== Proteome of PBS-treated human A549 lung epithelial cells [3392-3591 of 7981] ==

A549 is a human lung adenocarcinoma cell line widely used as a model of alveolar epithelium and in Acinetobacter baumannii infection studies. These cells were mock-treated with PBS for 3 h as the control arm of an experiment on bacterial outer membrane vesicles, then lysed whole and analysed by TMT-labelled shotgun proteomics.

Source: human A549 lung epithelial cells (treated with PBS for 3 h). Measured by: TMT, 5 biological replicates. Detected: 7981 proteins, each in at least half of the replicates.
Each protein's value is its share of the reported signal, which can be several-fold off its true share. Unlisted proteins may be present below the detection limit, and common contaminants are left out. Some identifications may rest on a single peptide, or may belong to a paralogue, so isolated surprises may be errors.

BOS complex subunit NCLN (NCLN): 76 ppm; RNA-binding protein 7 (RBM7): 76 ppm; hsa:4820: 76 ppm; F5H683: 76 ppm; Proline-, glutamic acid- and leucine-rich protein 1 (PELP1): 76 ppm; Dynein axonemal assembly factor 10 (DNAAF10): 76 ppm; Ubiquitin carboxyl-terminal hydrolase 36 (USP36): 76 ppm; DENN domain-containing protein 10 (DENND10): 76 ppm; 5-hydroxymethyl-dUMP N-hydrolase (DNPH1): 76 ppm; B7WPK5: 75 ppm; Transcription factor Sp1 (SP1): 75 ppm; GA-binding protein alpha chain (GABPA): 75 ppm; DNA damage-binding protein 2 (DDB2): 75 ppm; V-type proton ATPase subunit H (ATP6V1H): 75 ppm; Phosphoinositide 3-kinase regulatory subunit 4 (PIK3R4): 75 ppm; Ribosyldihydronicotinamide dehydrogenase [quinone] (NQO2): 75 ppm; G2 and S phase-expressed protein 1 (GTSE1): 75 ppm; Small ribosomal subunit protein mS40 (MRPS18B): 75 ppm; Inositol-3-phosphate synthase 1 (ISYNA1): 75 ppm; S1 RNA-binding domain-containing protein 1 (SRBD1): 75 ppm; Caspase-6 (CASP6): 75 ppm.
Lysophosphatidylcholine acyltransferase 1 (LPCAT1): 75 ppm; Vacuolar-sorting protein SNF8 (SNF8): 75 ppm; NFU1 iron-sulfur cluster scaffold homolog, mitochondrial (NFU1): 75 ppm; Cyclin-T1 (CCNT1): 75 ppm; Small ribosomal subunit protein uS12m (MRPS12): 75 ppm; hsa:1059: 75 ppm; 5-oxoprolinase (OPLAH): 75 ppm; Ubiquitin-conjugating enzyme E2 Q1 (UBE2Q1): 75 ppm; Nebulette (NEBL): 75 ppm; Cotranscriptional regulator ARB2A (ARB2A): 75 ppm; Probable aminopeptidase NPEPL1 (NPEPL1): 75 ppm; MORC family CW-type zinc finger protein 3 (MORC3): 75 ppm; U6 snRNA-associated Sm-like protein LSm7 (LSM7): 75 ppm; Phosphoribosyl pyrophosphate synthase-associated protein 2 (PRPSAP2): 74 ppm; Guanine nucleotide-binding protein-like 1 (GNL1): 74 ppm; Ribonuclease H2 subunit C (RNASEH2C): 74 ppm; Centrosomal protein of 85 kDa (CEP85): 74 ppm; Ragulator complex protein LAMTOR2 (LAMTOR2): 74 ppm; Origin recognition complex subunit 4 (ORC4): 74 ppm; Tuftelin-interacting protein 11 (TFIP11): 74 ppm; Protein disulfide isomerase CRELD2 (CRELD2): 74 ppm.
Persulfide dioxygenase ETHE1, mitochondrial (ETHE1): 74 ppm; NADH dehydrogenase [ubiquinone] iron-sulfur protein 4, mitochondrial (NDUFS4): 74 ppm; Galectin-related protein (LGALSL): 74 ppm; Proteasome assembly chaperone 2 (PSMG2): 74 ppm; Ribosome production factor 1 (RPF1): 74 ppm; Mitochondrial import receptor subunit TOM22 homolog (TOMM22): 74 ppm; Translational activator of cytochrome c oxidase 1 (TACO1): 74 ppm; Large ribosomal subunit protein uL2m (MRPL2): 74 ppm; RanBP-type and C3HC4-type zinc finger-containing protein 1 (RBCK1): 74 ppm; hsa:4597: 74 ppm; A6NGT8: 74 ppm; Syntaxin-18 (STX18): 74 ppm; Lariat debranching enzyme (DBR1): 74 ppm; Sin3 histone deacetylase corepressor complex component SDS3 (SUDS3): 73 ppm; WD repeat-containing protein 89 (WDR89): 73 ppm; WASH complex subunit 3 (WASHC3): 73 ppm; Coatomer subunit zeta-1 (COPZ1): 73 ppm; Collagen alpha-1(VII) chain (COL7A1): 73 ppm; Ribonuclease P protein subunit p30 (RPP30): 73 ppm; Tight junction-associated protein 1 (TJAP1): 73 ppm; Tyrosine-protein phosphatase non-receptor type substrate 1 (SIRPA): 73 ppm.
Histone-lysine N-methyltransferase NSD3 (NSD3): 73 ppm; Oxysterol-binding protein-related protein 8 (OSBPL8): 73 ppm; Tubulin-specific chaperone D (TBCD): 73 ppm; Cilia- and flagella-associated protein 298 (CFAP298): 73 ppm; Protein PAXX (PAXX): 73 ppm; Polycomb complex protein BMI-1 (BMI1): 73 ppm; B7WPA9: 73 ppm; Endoplasmic reticulum lectin 1 (ERLEC1): 73 ppm; Tripartite motif-containing protein 26 (TRIM26): 73 ppm; GPI-anchor transamidase component PIGS (PIGS): 73 ppm; Sex comb on midleg-like protein 2 (SCML2): 73 ppm; Dematin (DMTN): 73 ppm; Mitofusin-2 (MFN2): 73 ppm; Tyrosine-protein kinase receptor UFO (AXL): 73 ppm; Leucine--tRNA ligase, mitochondrial (LARS2): 73 ppm; mRNA-decapping enzyme 1B (DCP1B): 73 ppm; Armadillo repeat-containing protein 1 (ARMC1): 73 ppm; Discoidin, CUB and LCCL domain-containing protein 2 (DCBLD2): 73 ppm; ADP-dependent glucokinase (ADPGK): 73 ppm; CDK2-associated and cullin domain-containing protein 1 (CACUL1): 73 ppm; Tuftelin (TUFT1): 73 ppm.
hsa:4709: 73 ppm; D3DNU9: 73 ppm; Protein FAM3C (FAM3C): 73 ppm; Large ribosomal subunit protein mL48 (MRPL48): 73 ppm; Sororin (CDCA5): 73 ppm; E3 ubiquitin-protein ligase RNF181 (RNF181): 73 ppm; Phosphatidylinositol 3,4,5-trisphosphate 5-phosphatase 2 (INPPL1): 73 ppm; Ribosomal protein eL22-like (RPL22L1): 72 ppm; WW domain-containing transcription regulator protein 1 (WWTR1): 72 ppm; Arginine/serine-rich coiled-coil protein 2 (RSRC2): 72 ppm; B4DHZ1: 72 ppm; TOM1-like protein 2 (TOM1L2): 72 ppm; RNA-binding protein Nova-1 (NOVA1): 72 ppm; Protein FAM118B (FAM118B): 72 ppm; Forkhead box protein P1 (FOXP1): 72 ppm; Ubiquitin-fold modifier-conjugating enzyme 1 (UFC1): 72 ppm; Coronin-7 (CORO7): 72 ppm; RelA-associated inhibitor (PPP1R13L): 72 ppm; THO complex subunit 5 (THOC5): 72 ppm; U6 snRNA-associated Sm-like protein LSm8 (LSM8): 72 ppm; Disabled homolog 2 (DAB2): 72 ppm.
Growth hormone-inducible transmembrane protein (GHITM): 72 ppm; Cytochrome b5 (CYB5A): 72 ppm; Zinc fingers and homeoboxes protein 2 (ZHX2): 72 ppm; Alpha-mannosidase 2 (MAN2A1): 72 ppm; Progesterone-induced-blocking factor 1 (PIBF1): 72 ppm; Diphosphoinositol polyphosphate phosphohydrolase 1 (NUDT3): 72 ppm; VPS35 endosomal protein-sorting factor-like (VPS35L): 72 ppm; Diphthine methyl ester synthase (DPH5): 72 ppm; Calcium uniporter protein, mitochondrial (MCU): 72 ppm; Endosome-associated-trafficking regulator 1 (ENTR1): 72 ppm; Cytosolic purine 5'-nucleotidase (NT5C2): 72 ppm; Proteasome maturation protein (POMP): 72 ppm; Sister chromatid cohesion protein DCC1 (DSCC1): 72 ppm; Methionine-R-sulfoxide reductase B2, mitochondrial (MSRB2): 72 ppm; U6 snRNA-associated Sm-like protein LSm1 (LSM1): 72 ppm; Putative RNA-binding protein 15B (RBM15B): 71 ppm; Ras-related protein Rab-21 (RAB21): 71 ppm; hsa:26056: 71 ppm; Syntaxin-17 (STX17): 71 ppm; Bromodomain-containing protein 2 (BRD2): 71 ppm; Ceramide transfer protein (CERT1): 71 ppm.
Integrator complex assembly factor BRAT1 (BRAT1): 71 ppm; 5'-nucleotidase domain-containing protein 3 (NT5DC3): 71 ppm; Trans-3-hydroxy-L-proline dehydratase (L3HYPDH): 71 ppm; Sulfhydryl oxidase 2 (QSOX2): 71 ppm; ATPase WRNIP1 (WRNIP1): 71 ppm; Partitioning defective 6 homolog beta (PARD6B): 71 ppm; Nexilin (NEXN): 71 ppm; Prostaglandin F2 receptor negative regulator (PTGFRN): 71 ppm; B7Z6F9: 71 ppm; A6NNR3: 71 ppm; A2RUF3: 71 ppm; Small ubiquitin-related modifier 3 (SUMO3): 71 ppm; Condensin-2 complex subunit H2 (NCAPH2): 71 ppm; COMM domain-containing protein 9 (COMMD9): 71 ppm; Large ribosomal subunit protein bL32m (MRPL32): 71 ppm; Telomeric repeat-binding factor 2 (TERF2): 71 ppm; DNA-directed RNA polymerase III subunit RPC3 (POLR3C): 71 ppm; Regulatory-associated protein of mTOR (RPTOR): 71 ppm; RecQ-like DNA helicase BLM (BLM): 71 ppm; B2RC03: 71 ppm; Small ribosomal subunit protein mS25 (MRPS25): 71 ppm.
DNA polymerase alpha subunit B (POLA2): 71 ppm; DNA polymerase alpha catalytic subunit (POLA1): 71 ppm; Bifunctional epoxide hydrolase 2 (EPHX2): 70 ppm; Parathymosin (PTMS): 70 ppm; CGG triplet repeat-binding protein 1 (CGGBP1): 70 ppm; hsa:116540: 70 ppm; Sodium-coupled neutral amino acid symporter 1 (SLC38A1): 70 ppm; Target of EGR1 protein 1 (TOE1): 70 ppm; Calcium-transporting ATPase type 2C member 1 (ATP2C1): 70 ppm; Carbonic anhydrase 12 (CA12): 70 ppm; COMM domain-containing protein 4 (COMMD4): 70 ppm; Mitochondrial import inner membrane translocase subunit TIM16 (PAM16): 70 ppm; Neuropilin-1 (NRP1): 70 ppm; A6ZKI4: 70 ppm; tRNA (guanine-N(7)-)-methyltransferase (METTL1): 70 ppm; Histone acetyltransferase KAT7 (KAT7): 70 ppm; Peroxisomal bifunctional enzyme (EHHADH): 70 ppm; Transformation/transcription domain-associated protein (TRRAP): 70 ppm; Cyclic AMP-dependent transcription factor ATF-7 (ATF7): 70 ppm; Methylthioribose-1-phosphate isomerase (MRI1): 70 ppm; ADP-ribosylation factor-like protein 1 (ARL1): 70 ppm.
ATP-dependent DNA helicase DDX31 (DDX31): 70 ppm; hsa:4713: 70 ppm; B2R6G0: 70 ppm; ADP-ribosylation factor 6 (ARF6): 70 ppm; A1A527: 70 ppm; cAMP-dependent protein kinase catalytic subunit alpha (PRKACA): 70 ppm; Maleylacetoacetate isomerase (GSTZ1): 70 ppm; Structural maintenance of chromosomes protein 6 (SMC6): 70 ppm; MOB kinase activator 1B (MOB1B): 70 ppm; Serine/threonine-protein kinase A-Raf (ARAF): 70 ppm; HLA class I histocompatibility antigen, C alpha chain (HLA-C): 70 ppm; Protein lin-7 homolog C (LIN7C): 69 ppm; Metaxin-1 (MTX1): 69 ppm; Ribosome production factor 2 homolog (RPF2): 69 ppm; A6NHX8: 69 ppm; Translation initiation factor eIF2B subunit delta (EIF2B4): 69 ppm; R3H and coiled-coil domain-containing protein 1 (R3HCC1): 69 ppm; DnaJ homolog subfamily B member 6 (DNAJB6): 69 ppm; Long-chain fatty acid transport protein 4 (SLC27A4): 69 ppm; Securin (PTTG1): 69 ppm; Mitochondrial glutamate carrier 1 (SLC25A22): 69 ppm.
B3KPA7: 69 ppm; Ribose-phosphate pyrophosphokinase 2 (PRPS2): 69 ppm; Hepatocyte growth factor receptor (MET): 69 ppm; Tripeptidyl-peptidase 1 (TPP1): 69 ppm; ETS-related transcription factor Elf-1 (ELF1): 69 ppm; Proline and serine-rich protein 2 (PROSER2): 69 ppm; Terminal nucleotidyltransferase 4B (TENT4B): 69 ppm; Spindle and kinetochore-associated protein 2 (SKA2): 69 ppm; Zinc-regulated GTPase metalloprotein activator 1A (ZNG1A): 69 ppm; V-type proton ATPase subunit D (ATP6V1D): 69 ppm; UPF0598 protein C8orf82 (C8orf82): 69 ppm.